# Proteins in extracellular vesicle-enriched fractions from healthy human plasma with and without blood transport [1-290 of 1451]

Blood from healthy adult volunteers was drawn into cell-free DNA preservation tubes. It was either processed to platelet-poor plasma at once or sent to the laboratory at ambient temperature or at 37 °C. Vesicles were enriched by density gradient ultracentrifugation, size exclusion chromatography and ultrafiltration, then analysed by label-free data-independent acquisition mass spectrometry.

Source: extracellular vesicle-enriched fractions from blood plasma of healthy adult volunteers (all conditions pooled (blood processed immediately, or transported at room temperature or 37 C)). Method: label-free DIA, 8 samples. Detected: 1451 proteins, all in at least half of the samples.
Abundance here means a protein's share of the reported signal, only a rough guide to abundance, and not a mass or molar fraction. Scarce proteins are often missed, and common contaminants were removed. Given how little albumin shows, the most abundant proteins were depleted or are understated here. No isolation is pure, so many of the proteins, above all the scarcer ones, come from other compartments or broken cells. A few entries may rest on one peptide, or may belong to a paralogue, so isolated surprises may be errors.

| Gene | Protein name | Abundance (ppm) | Found in | Known location |
| --- | --- | --- | --- | --- |
| IGHM | Immunoglobulin heavy constant mu | 420000 | 8/8 | secreted and cell membrane |
| VWF | von Willebrand factor | 66000 | 8/8 | secreted and extracellular space |
| HBB | Hemoglobin subunit beta | 21000 | 8/8 |  |
| ALB | Albumin | 21000 | 8/8 | secreted |
| HBA1 | Hemoglobin subunit alpha | 20000 | 8/8 |  |
| C1QC | Complement C1q subcomponent subunit C | 20000 | 8/8 | secreted and cell surface |
| LGALS3BP | Galectin-3-binding protein | 20000 | 8/8 | secreted and extracellular space |
| IGLL5 | Immunoglobulin lambda-like polypeptide 5 | 17000 | 8/8 | secreted |
| IGKV3-20 | Immunoglobulin kappa variable 3-20 | 16000 | 8/8 | secreted and cell membrane |
| JCHAIN | Immunoglobulin J chain | 15000 | 8/8 | secreted |
| C4BPA | C4b-binding protein alpha chain | 15000 | 8/8 | secreted |
| IGHG1 | Immunoglobulin heavy constant gamma 1 | 12000 | 8/8 | secreted and cell membrane |
| C1QB | Complement C1q subcomponent subunit B | 12000 | 8/8 | secreted and cell surface |
| CD5L | CD5 antigen-like | 10000 | 8/8 | secreted and cytoplasm |
| ITGA2B | Integrin alpha-IIb | 7900 | 8/8 | membrane |
| SLC4A1 | Band 3 anion transport protein | 6800 | 8/8 | cell membrane and basolateral cell membrane |
| CLU | Clusterin | 6500 | 8/8 | secreted and cytoplasm |
| FGA | Fibrinogen alpha chain | 6400 | 8/8 | secreted |
| IGHA1 | Immunoglobulin heavy constant alpha 1 | 6200 | 8/8 | secreted and cell membrane |
| IGKC | Immunoglobulin kappa constant | 5700 | 8/8 | secreted and cell membrane |
| STOM | Stomatin | 5200 | 8/8 | cell membrane and cytoplasm |
| IGKV1-5 | Immunoglobulin kappa variable 1-5 | 4800 | 8/8 | secreted and cell membrane |
| FGB | Fibrinogen beta chain | 4400 | 8/8 | secreted |
| IGHG2 | Immunoglobulin heavy constant gamma 2 | 4200 | 8/8 | secreted and cell membrane |
| FGG | Fibrinogen gamma chain | 3900 | 8/8 | secreted |
| C1QA | Complement C1q subcomponent subunit A | 3900 | 8/8 | secreted and cell surface |
| PROS1 | Vitamin K-dependent protein S | 3300 | 8/8 | secreted |
| APOL1 | Apolipoprotein L1 | 2900 | 8/8 | secreted |
| APOA1 | Apolipoprotein A-I | 2800 | 8/8 | secreted |
| PPBP | Platelet basic protein | 2800 | 8/8 | secreted |
| SLC2A1 | Solute carrier family 2, facilitated glucose transporter member 1 | 2700 | 8/8 | cell membrane and melanosome |
| PFN1 | Profilin-1 | 2600 | 8/8 | cytoplasm and cytoskeleton |
| IGHV6-1 | Immunoglobulin heavy variable 6-1 | 2500 | 8/8 | secreted and cell membrane |
| IGLV1-47 | Immunoglobulin lambda variable 1-47 | 2400 | 8/8 | secreted and cell membrane |
| PF4 | Platelet factor 4 | 2400 | 8/8 | secreted |
| HPR | Haptoglobin-related protein | 2300 | 8/8 | secreted |
| MMRN1 | Multimerin-1 | 2200 | 8/8 | secreted |
| TNC | Tenascin | 2200 | 8/8 | secreted and extracellular space |
| IGKV3D-20 | Immunoglobulin kappa variable 3D-20 | 2200 | 6/8 | secreted and cell membrane |
| GP1BB | Platelet glycoprotein Ib beta chain | 2100 | 8/8 | membrane |
| THBS1 | Thrombospondin-1 | 2100 | 8/8 | secreted and cell surface |
| MSN | Moesin | 2000 | 8/8 | cell membrane and cytoplasm |
| IGHV3-64D | Immunoglobulin heavy variable 3-64D | 1900 | 7/8 | secreted and cell membrane |
| F5 | Coagulation factor V | 1900 | 8/8 | secreted |
| ITGB3 | Integrin beta-3 | 1800 | 8/8 | cell membrane and cell projection |
| FCGBP | IgGFc-binding protein | 1700 | 8/8 | secreted |
| CD9 | CD9 antigen | 1500 | 8/8 | cell membrane and membrane |
| IGLV8-61 | Immunoglobulin lambda variable 8-61 | 1500 | 8/8 | secreted and cell membrane |
| IGHV3-15 | Immunoglobulin heavy variable 3-15 | 1400 | 8/8 | secreted and cell membrane |
| IGHG3 | Immunoglobulin heavy constant gamma 3 | 1400 | 8/8 | secreted and cell membrane |
| ALDOA | Fructose-bisphosphate aldolase A | 1400 | 8/8 | cytoplasm and myofibril |
| APOE | Apolipoprotein E | 1400 | 8/8 | secreted and extracellular space |
| FN1 | Fibronectin | 1300 | 8/8 | secreted and extracellular space |
| IGLV2-18 | Immunoglobulin lambda variable 2-18 | 1300 | 8/8 | secreted and cell membrane |
| OIT3 | Oncoprotein-induced transcript 3 protein | 1300 | 8/8 | nucleus |
| FLNA | Filamin-A | 1300 | 8/8 | cytoplasm and cell cortex |
| CAVIN2 | Caveolae-associated protein 2 | 1200 | 8/8 | cytoplasm and cytosol |
| YWHAZ | 14-3-3 protein zeta/delta | 1200 | 8/8 | cytoplasm and melanosome |
| IGLV2-23 | Immunoglobulin lambda variable 2-23 | 1200 | 8/8 | secreted and cell membrane |
| MYL12B/MYL12A | Myosin regulatory light chain 12B | 1200 | 8/8 |  |
| IGHV3-72 | Immunoglobulin heavy variable 3-72 | 1200 | 7/8 | secreted and cell membrane |
| ACTB | Actin, cytoplasmic 1 | 1100 | 8/8 | cytoplasm and cytoskeleton |
| A2M | Alpha-2-macroglobulin | 1100 | 8/8 | secreted |
| VCL | Vinculin | 1100 | 8/8 | cell membrane and cell junction |
| IGKV1-16 | Immunoglobulin kappa variable 1-16 | 1100 | 8/8 | secreted and cell membrane |
| IGHV3-43 | Immunoglobulin heavy variable 3-43 | 1100 | 7/8 | secreted and cell membrane |
| IGHV3-7 | Immunoglobulin heavy variable 3-7 | 1100 | 8/8 | secreted and cell membrane |
| VTN | Vitronectin | 1100 | 8/8 | secreted and extracellular space |
| PON1 | Serum paraoxonase/arylesterase 1 | 1100 | 8/8 | secreted and extracellular space |
| PKM | Pyruvate kinase PKM | 1000 | 8/8 | cytoplasm and nucleus |
| IGLV1-40 | Immunoglobulin lambda variable 1-40 | 1000 | 8/8 | secreted and cell membrane |
| IGHV3-74 | Immunoglobulin heavy variable 3-74 | 1000 | 7/8 | secreted and cell membrane |
| CD47 | Leukocyte surface antigen CD47 | 1000 | 8/8 | cell membrane |
| ANK1 | Ankyrin-1 | 1000 | 8/8 | cytoplasm and cytoskeleton |
| LBP | Lipopolysaccharide-binding protein | 980 | 8/8 | secreted and cytoplasmic granule membrane |
| IGLV2-14 | Immunoglobulin lambda variable 2-14 | 940 | 8/8 | secreted and cell membrane |
| COLEC10 | Collectin-10 | 940 | 8/8 | secreted and Golgi |
| IGKV1D-33/IGKV1-33 | Immunoglobulin kappa variable 1D-33 | 920 | 8/8 | secreted and cell membrane |
| COL6A3 | Collagen alpha-3(VI) chain | 920 | 8/8 | secreted and extracellular space |
| TLN1 | Talin-1 | 910 | 8/8 | cell projection and ruffle membrane |
| C1R | Complement C1r subcomponent | 900 | 8/8 | secreted and cell surface |
| TFRC | Transferrin receptor protein 1 | 890 | 8/8 | cell membrane and melanosome |
| IGLV3-10 | Immunoglobulin lambda variable 3-10 | 880 | 8/8 | secreted and cell membrane |
| IGKV6-21 | Immunoglobulin kappa variable 6-21 | 880 | 7/8 | secreted and cell membrane |
| RSU1 | Ras suppressor protein 1 | 880 | 8/8 |  |
| IGKV1-17 | Immunoglobulin kappa variable 1-17 | 830 | 8/8 | secreted and cell membrane |
| PDIA3 | Protein disulfide-isomerase A3 | 830 | 8/8 | endoplasmic reticulum and melanosome |
| CAT | Catalase | 830 | 8/8 | peroxisome |
| TPM4 | Tropomyosin alpha-4 chain | 810 | 8/8 | cytoplasm and cytoskeleton |
| FERMT3 | Fermitin family homolog 3 | 800 | 8/8 | cell projection and podosome |
| UBB/UBC/RPS27A/… | Polyubiquitin-B | 800 | 8/8 | cytoplasm and nucleus |
| IGLV2-8 | Immunoglobulin lambda variable 2-8 | 780 | 7/8 | secreted and cell membrane |
| WDR1 | WD repeat-containing protein 1 | 770 | 8/8 | cytoplasm and cytoskeleton |
| RELN | Reelin | 750 | 8/8 | secreted and extracellular space |
| GSTO1 | Glutathione S-transferase omega-1 | 750 | 8/8 | cytoplasm and cytosol |
| PPIA | Peptidyl-prolyl cis-trans isomerase A | 750 | 8/8 | cytoplasm and secreted |
| IGLV1-51 | Immunoglobulin lambda variable 1-51 | 740 | 8/8 | secreted and cell membrane |
| RAP1A | Ras-related protein Rap-1A | 740 | 6/8 | cell membrane and cytoplasm |
| SVEP1 | Sushi, von Willebrand factor type A, EGF and pentraxin domain-containing protein 1 | 740 | 8/8 | secreted and nucleus |
| IGKV4-1 | Immunoglobulin kappa variable 4-1 | 740 | 8/8 | secreted and cell membrane |
| CA1 | Carbonic anhydrase 1 | 710 | 8/8 | cytoplasm |
| TF | Serotransferrin | 710 | 8/8 | secreted |
| COLEC11 | Collectin-11 | 700 | 8/8 | secreted |
| GAPDH | Glyceraldehyde-3-phosphate dehydrogenase | 680 | 8/8 | cytoplasm and cytosol |
| SERPING1 | Plasma protease C1 inhibitor | 680 | 8/8 | secreted |
| GSN | Gelsolin | 660 | 8/8 | cytoplasm and cytoskeleton |
| MYL9 | Myosin regulatory light polypeptide 9 | 660 | 8/8 | cytoplasm and cytoskeleton |
| PECAM1 | Platelet endothelial cell adhesion molecule | 660 | 8/8 | cell membrane and membrane raft |
| EPB42 | Protein 4.2 | 650 | 8/8 | cell membrane and cytoplasm |
| SERPINA1 | Alpha-1-antitrypsin | 640 | 8/8 | secreted and endoplasmic reticulum |
| IGKV3D-15 | Immunoglobulin kappa variable 3D-15 | 640 | 6/8 | secreted and cell membrane |
| IGHV1-3 | Immunoglobulin heavy variable 1-3 | 630 | 8/8 | secreted and cell membrane |
| FCN3 | Ficolin-3 | 610 | 8/8 | secreted |
| RAB7A | Ras-related protein Rab-7a | 610 | 8/8 | cytoplasmic vesicle and phagosome membrane |
| TPM3 | Tropomyosin alpha-3 chain | 610 | 8/8 | cytoplasm and cytoskeleton |
| SPTA1 | Spectrin alpha chain, erythrocytic 1 | 610 | 8/8 | cytoplasm and cytoskeleton |
| SSC5D | Soluble scavenger receptor cysteine-rich domain-containing protein SSC5D | 590 | 8/8 | secreted and cytoplasm |
| GP1BA | Platelet glycoprotein Ib alpha chain | 590 | 8/8 | membrane |
| IGHV5-51 | Immunoglobulin heavy variable 5-51 | 590 | 8/8 | secreted and cell membrane |
| ATP5F1B | ATP synthase F(1) complex subunit beta, mitochondrial | 570 | 8/8 | mitochondrion |
| MYH9 | Myosin-9 | 560 | 8/8 | cytoplasm and cytoskeleton |
| C3 | Complement C3 | 550 | 8/8 | secreted and cell surface |
| TAGLN2 | Transgelin-2 | 550 | 8/8 |  |
| CD36 | Platelet glycoprotein 4 | 540 | 8/8 | cell membrane and membrane raft |
| CLIC1 | Chloride intracellular channel protein 1 | 540 | 8/8 | nucleus and cytoplasm |
| C4BPB | C4b-binding protein beta chain | 540 | 8/8 | secreted |
| EPB41 | Protein 4.1 | 530 | 8/8 | cytoplasm and cytoskeleton |
| PRDX2 | Peroxiredoxin-2 | 530 | 8/8 | cytoplasm |
| ITGB1 | Integrin beta-1 | 500 | 8/8 | cell membrane and cell projection |
| MBL2 | Mannose-binding protein C | 490 | 8/8 | secreted |
| LTBP1 | Latent-transforming growth factor beta-binding protein 1 | 490 | 8/8 | secreted and extracellular space |
| HSPA5 | Endoplasmic reticulum chaperone BiP | 480 | 8/8 | endoplasmic reticulum and melanosome |
| CAP1 | Adenylyl cyclase-associated protein 1 | 470 | 8/8 | cell membrane |
| IGHV3-64 | Immunoglobulin heavy variable 3-64 | 470 | 8/8 | secreted and cell membrane |
| ANGPTL6 | Angiopoietin-related protein 6 | 470 | 8/8 | secreted |
| ITIH4 | Inter-alpha-trypsin inhibitor heavy chain H4 | 470 | 8/8 | secreted |
| A0A0G2JRQ6 | Ig-like domain-containing protein | 470 | 8/8 |  |
| SERPIND1 | Heparin cofactor 2 | 460 | 8/8 |  |
| ATP5F1A | ATP synthase F(1) complex subunit alpha, mitochondrial | 460 | 8/8 | mitochondrion and cell membrane |
| LDHB | L-lactate dehydrogenase B chain | 450 | 8/8 | cytoplasm and mitochondrion |
| IGLV2-11 | Immunoglobulin lambda variable 2-11 | 450 | 7/8 | secreted and cell membrane |
| PIGR | Polymeric immunoglobulin receptor | 440 | 8/8 | cell membrane and secreted |
| RHAG | Ammonium transporter Rh type A | 440 | 8/8 | membrane |
| HLA-A | HLA class I histocompatibility antigen, A alpha chain | 440 | 8/8 | cell membrane and endoplasmic reticulum |
| ENO1 | Alpha-enolase | 430 | 8/8 | cytoplasm and cell membrane |
| F11R | Junctional adhesion molecule A | 430 | 8/8 | cell junction and tight junction |
| ITIH2 | Inter-alpha-trypsin inhibitor heavy chain H2 | 430 | 8/8 | secreted |
| APOB | Apolipoprotein B-100 | 420 | 8/8 | cytoplasm and secreted |
| VCP | Transitional endoplasmic reticulum ATPase | 420 | 8/8 | cytoplasm and cytosol |
| PIK3CA | Phosphatidylinositol 4,5-bisphosphate 3-kinase catalytic subunit alpha isoform | 420 | 4/8 |  |
| CFH | Complement factor H | 420 | 8/8 | secreted |
| TGFB1 | Transforming growth factor beta-1 proprotein | 410 | 8/8 | secreted and extracellular space |
| HSP90B1 | Endoplasmin | 410 | 8/8 | endoplasmic reticulum and sarcoplasmic reticulum lumen |
| APP | Amyloid-beta precursor protein | 400 | 8/8 | cell membrane and membrane |
| KNG1 | Kininogen-1 | 400 | 8/8 | secreted and extracellular space |
| IGLV9-49 | Immunoglobulin lambda variable 9-49 | 400 | 8/8 | secreted and cell membrane |
| SPTB | Spectrin beta chain, erythrocytic | 390 | 8/8 | cytoplasm and cytoskeleton |
| IGLV5-39 | Immunoglobulin lambda variable 5-39 | 380 | 7/8 | secreted and cell membrane |
| ARPC4 | Actin-related protein 2/3 complex subunit 4 | 380 | 8/8 | cytoplasm and cytoskeleton |
| GNAI2 | Guanine nucleotide-binding protein G(i) subunit alpha-2 | 380 | 8/8 | cytoplasm and cytoskeleton |
| IGKV1D-13/IGKV1-13 | Immunoglobulin kappa variable 1D-13 | 370 | 8/8 | secreted and cell membrane |
| MYL6 | Myosin light polypeptide 6 | 370 | 8/8 |  |
| MAN1C1 | Mannosyl-oligosaccharide 1,2-alpha-mannosidase IC | 370 | 8/8 | Golgi |
| IGHV1-2 | Immunoglobulin heavy variable 1-2 | 370 | 7/8 | secreted and cell membrane |
| IGHV3-35 | Probable non-functional immunoglobulin heavy variable 3-35 | 370 | 8/8 | secreted and cell membrane |
| ITGA6 | Integrin alpha-6 | 370 | 8/8 | cell membrane |
| SH3BGRL3 | SH3 domain-binding glutamic acid-rich-like protein 3 | 360 | 8/8 | cytoplasm and cytosol |
| PARVB | Beta-parvin | 360 | 8/8 | cell junction and focal adhesion |
| APOA4 | Apolipoprotein A-IV | 360 | 8/8 | secreted |
| PRDX6 | Peroxiredoxin-6 | 350 | 8/8 | cytoplasm and lysosome |
| AMBP | Protein AMBP | 350 | 8/8 | secreted and endoplasmic reticulum |
| APOC2 | Apolipoprotein C-II | 350 | 8/8 | secreted |
| RAB27B | Ras-related protein Rab-27B | 340 | 8/8 | membrane and late endosome |
| HBD | Hemoglobin subunit delta | 340 | 8/8 |  |
| F13A1 | Coagulation factor XIII A chain | 330 | 8/8 | cytoplasm and secreted |
| GP9 | Platelet glycoprotein IX | 330 | 8/8 | membrane |
| LDHA | L-lactate dehydrogenase A chain | 330 | 8/8 | cytoplasm |
| TUBA4A | Tubulin alpha-4A chain | 320 | 8/8 | cytoplasm and cytoskeleton |
| H4C1 | Histone H4 | 320 | 8/8 | nucleus and chromosome |
| FCER1G | High affinity immunoglobulin epsilon receptor subunit gamma | 310 | 8/8 | cell membrane |
| PTPRC | Receptor-type tyrosine-protein phosphatase C | 310 | 8/8 | cell membrane and membrane raft |
| IGHV1-46 | Immunoglobulin heavy variable 1-46 | 310 | 8/8 | secreted and cell membrane |
| SPN | Leukosialin | 300 | 8/8 | membrane and cell projection |
| CFP | Properdin | 300 | 7/8 | secreted |
| HLA-B | HLA class I histocompatibility antigen, B alpha chain | 300 | 8/8 | cell membrane and endoplasmic reticulum |
| CFL1 | Cofilin-1 | 300 | 8/8 | nucleus and cytoplasm |
| PLEK | Pleckstrin | 300 | 8/8 |  |
| MPIG6B | Megakaryocyte and platelet inhibitory receptor G6b | 300 | 7/8 | endoplasmic reticulum and Golgi |
| VCAN | Versican core protein | 300 | 8/8 | secreted and extracellular space |
| IGHV3OR16-12 | Immunoglobulin heavy variable 3/OR16-12 (non-functional) | 290 | 8/8 |  |
| PODXL | Podocalyxin | 290 | 8/8 | apical cell membrane and cell projection |
| YWHAH | 14-3-3 protein eta | 290 | 8/8 |  |
| PPIB | Peptidyl-prolyl cis-trans isomerase B | 280 | 8/8 | virion and endoplasmic reticulum |
| PGK1 | Phosphoglycerate kinase 1 | 280 | 8/8 | cytoplasm and cytosol |
| AHSG | Alpha-2-HS-glycoprotein | 280 | 8/8 | secreted |
| ADAM10 | Disintegrin and metalloproteinase domain-containing protein 10 | 280 | 8/8 | cell membrane and Golgi |
| ITIH1 | Inter-alpha-trypsin inhibitor heavy chain H1 | 270 | 8/8 | secreted |
| HP | Haptoglobin | 270 | 8/8 | secreted |
| HEG1 | Protein HEG homolog 1 | 270 | 8/8 | cell membrane and cell junction |
| MASP1 | Mannan-binding lectin serine protease 1 | 270 | 8/8 | secreted |
| SERPINA3 | Alpha-1-antichymotrypsin | 270 | 8/8 | secreted |
| CANX | Calnexin | 260 | 8/8 | endoplasmic reticulum and mitochondrion |
| ACTR3 | Actin-related protein 3 | 260 | 8/8 | cytoplasm and cytoskeleton |
| APOH | Beta-2-glycoprotein 1 | 260 | 8/8 | secreted |
| CYB5R3 | NADH-cytochrome b5 reductase 3 | 260 | 8/8 | endoplasmic reticulum and mitochondrion |
| ACTN1 | Alpha-actinin-1 | 260 | 8/8 | cytoplasm and cytoskeleton |
| BSG | Basigin | 250 | 8/8 | melanosome and cell membrane |
| FKBP1A | Peptidyl-prolyl cis-trans isomerase FKBP1A | 250 | 7/8 | cytoplasm and cytosol |
| NHERF1 | Na(+)/H(+) exchange regulatory cofactor NHE-RF1 | 250 | 8/8 | cytoplasm and apical cell membrane |
| IGLV4-69 | Immunoglobulin lambda variable 4-69 | 250 | 8/8 | secreted and cell membrane |
| IGHV3-73 | Immunoglobulin heavy variable 3-73 | 250 | 8/8 | secreted and cell membrane |
| COL1A1 | Collagen alpha-1(I) chain | 250 | 8/8 | secreted and extracellular space |
| C9 | Complement component C9 | 240 | 8/8 | secreted and target cell membrane |
| SRC | Proto-oncogene tyrosine-protein kinase Src | 240 | 8/8 | cell membrane and mitochondrion |
| YWHAE | 14-3-3 protein epsilon | 240 | 8/8 | nucleus and cytoplasm |
| IGHV1OR15-1 | Immunoglobulin heavy variable 1/OR15-1 (non-functional) | 240 | 8/8 |  |
| SELPLG | P-selectin glycoprotein ligand 1 | 230 | 8/8 | membrane |
| ZYX | Zyxin | 230 | 7/8 | cytoplasm and cytoskeleton |
| BIN2 | Bridging integrator 2 | 230 | 8/8 | cytoplasm and cell projection |
| HSP90AA1 | Heat shock protein HSP 90-alpha | 230 | 8/8 | nucleus and cytoplasm |
| IGKV1D-16 | Immunoglobulin kappa variable 1D-16 | 220 | 8/8 | secreted and cell membrane |
| CORO1A | Coronin-1A | 220 | 8/8 | cytoplasm and cytoskeleton |
| GLIPR2 | Golgi-associated plant pathogenesis-related protein 1 | 220 | 8/8 | Golgi |
| CD37 | Leukocyte antigen CD37 | 220 | 8/8 | cell membrane |
| PLG | Plasminogen | 220 | 8/8 | secreted |
| PSMB1 | Proteasome subunit beta type-1 | 220 | 7/8 | cytoplasm and nucleus |
| EMILIN1 | EMILIN-1 | 220 | 8/8 | secreted and extracellular space |
| PDLIM1 | PDZ and LIM domain protein 1 | 220 | 8/8 | cytoplasm and cytoskeleton |
| ARHGDIB | Rho GDP-dissociation inhibitor 2 | 220 | 8/8 | cytoplasm and cytosol |
| SNCA | Alpha-synuclein | 220 | 8/8 | cytoplasm and membrane |
| MFGE8 | Lactadherin | 210 | 8/8 | membrane and secreted |
| ARHGDIA | Rho GDP-dissociation inhibitor 1 | 210 | 8/8 | cytoplasm |
| TUBB1 | Tubulin beta-1 chain | 210 | 8/8 | cytoplasm and cytoskeleton |
| CETP | Cholesteryl ester transfer protein | 210 | 8/8 | secreted |
| YWHAG | 14-3-3 protein gamma | 210 | 8/8 | cytoplasm and cytosol |
| SLC44A2 | Choline transporter-like protein 2 | 210 | 8/8 | cell membrane and mitochondrion |
| S100A4 | Protein S100-A4 | 210 | 8/8 | secreted and nucleus |
| FLOT1 | Flotillin-1 | 210 | 8/8 | cell membrane and endosome |
| TPM1 | Tropomyosin alpha-1 chain | 210 | 8/8 | cytoplasm and cytoskeleton |
| CALD1 | Caldesmon | 210 | 8/8 | cytoplasm and cytoskeleton |
| RTN4 | Reticulon-4 | 200 | 8/8 | endoplasmic reticulum and cell membrane |
| ORM2 | Alpha-1-acid glycoprotein 2 | 200 | 7/8 | secreted |
| SDCBP | Syntenin-1 | 200 | 8/8 | cell junction and focal adhesion |
| GDI1 | Rab GDP dissociation inhibitor alpha | 200 | 6/8 | cytoplasm and Golgi |
| SOD1 | Superoxide dismutase [Cu-Zn] | 200 | 8/8 | cytoplasm and nucleus |
| DEFA1/DEFA3 | Neutrophil defensin 1 | 200 | 6/8 | secreted |
| VDAC3 | Non-selective voltage-gated ion channel VDAC3 | 200 | 8/8 | mitochondrion and membrane |
| ACE | Angiotensin-converting enzyme | 200 | 6/8 | cell membrane and cytoplasm |
| CD53 | Leukocyte surface antigen CD53 | 190 | 8/8 | cell membrane and cell junction |
| PSMA1 | Proteasome subunit alpha type-1 | 190 | 8/8 | cytoplasm and nucleus |
| IGHV3-38 | Probable non-functional immunoglobulin heavy variable 3-38 | 190 | 8/8 | secreted and cell membrane |
| DMTN | Dematin | 190 | 8/8 | cytoplasm and cytosol |
| GP5 | Platelet glycoprotein V | 190 | 7/8 | membrane |
| SRGN | Serglycin | 190 | 8/8 | cytoplasmic granule and cytolytic granule |
| IGHV3-13 | Immunoglobulin heavy variable 3-13 | 190 | 5/8 | secreted and cell membrane |
| ACTR2 | Actin-related protein 2 | 180 | 7/8 | cytoplasm and cytoskeleton |
| TXN | Thioredoxin | 180 | 8/8 | nucleus and cytoplasm |
| EXOC2 | Exocyst complex component 2 | 180 | 7/8 | midbody and midbody ring |
| ABI3BP | Target of Nesh-SH3 | 180 | 8/8 | secreted |
| ARPC2 | Actin-related protein 2/3 complex subunit 2 | 180 | 8/8 | cytoplasm and cytoskeleton |
| PDCD6IP | Programmed cell death 6-interacting protein | 180 | 8/8 | cytoplasm and cytosol |
| LIMS1 | LIM and senescent cell antigen-like-containing domain protein 1 | 180 | 7/8 | cell junction and focal adhesion |
| IGHV1-45 | Immunoglobulin heavy variable 1-45 | 170 | 6/8 | secreted and cell membrane |
| ANXA1 | Annexin A1 | 170 | 8/8 | nucleus and cytoplasm |
| FLOT2 | Flotillin-2 | 170 | 8/8 | cell membrane and membrane |
| GC | Vitamin D-binding protein | 170 | 8/8 | secreted |
| PDCD10 | Programmed cell death protein 10 | 170 | 8/8 | cytoplasm and Golgi |
| ANXA5 | Annexin A5 | 170 | 8/8 |  |
| NID1 | Nidogen-1 | 170 | 8/8 | secreted and extracellular space |
| IGHV2-26 | Immunoglobulin heavy variable 2-26 | 170 | 4/8 | secreted and cell membrane |
| PTPRB | Receptor-type tyrosine-protein phosphatase beta | 160 | 8/8 | membrane |
| ANXA6 | Annexin A6 | 160 | 8/8 | cytoplasm and melanosome |
| TGFBI | Transforming growth factor-beta-induced protein ig-h3 | 160 | 8/8 | secreted and extracellular space |
| B2M | Beta-2-microglobulin | 160 | 8/8 | secreted and cell surface |
| APOD | Apolipoprotein D | 160 | 8/8 | secreted |
| FABP4 | Fatty acid-binding protein, adipocyte | 160 | 8/8 | cytoplasm and nucleus |
| CA2 | Carbonic anhydrase 2 | 160 | 8/8 | cytoplasm and cell membrane |
| PTGS1 | Prostaglandin G/H synthase 1 | 160 | 7/8 | microsome membrane and endoplasmic reticulum |
| HK1 | Hexokinase-1 | 160 | 8/8 | mitochondrion and cytoplasm |
| STXBP2 | Syntaxin-binding protein 2 | 160 | 8/8 |  |
| CAPN1 | Calpain-1 catalytic subunit | 160 | 8/8 | cytoplasm and cell membrane |
| IGLV3-19 | Immunoglobulin lambda variable 3-19 | 160 | 8/8 | secreted and cell membrane |
| COL6A1 | Collagen alpha-1(VI) chain | 150 | 8/8 | secreted and extracellular space |
| IGHV3-49 | Immunoglobulin heavy variable 3-49 | 150 | 8/8 | secreted and cell membrane |
| COTL1 | Coactosin-like protein | 150 | 7/8 | cytoplasm and cytoskeleton |
| PGD | 6-phosphogluconate dehydrogenase, decarboxylating | 150 | 8/8 | cytoplasm |
| HRG | Histidine-rich glycoprotein | 150 | 8/8 | secreted |
| MPP1 | 55 kDa erythrocyte membrane protein | 150 | 8/8 | cell membrane and cell projection |
| PSTPIP2 | Proline-serine-threonine phosphatase-interacting protein 2 | 150 | 5/8 | cytoplasm and membrane |
| CD247 | T-cell surface glycoprotein CD3 zeta chain | 140 | 8/8 | cell membrane |

Beyond abundant plasma co-isolates such as IgM, C1q, C4b-binding protein and fibrinogen, the list holds many platelet proteins (von Willebrand factor, integrin alpha-IIb and beta-3, GP1BB, platelet factor 4, platelet basic protein, multimerin-1, thrombospondin-1). It also contains red cell markers, namely hemoglobin chains, band 3 (SLC4A1) and stomatin, so platelet- and erythrocyte-derived vesicles make up part of what is recovered from plasma. The vesicle tetraspanin CD9 is detected but ranks well below von Willebrand factor and the hemoglobin chains. Values are shares of total protein intensity, not absolute amounts. The samples of the three handling conditions were drawn from the same few donors, so they are not independent individuals.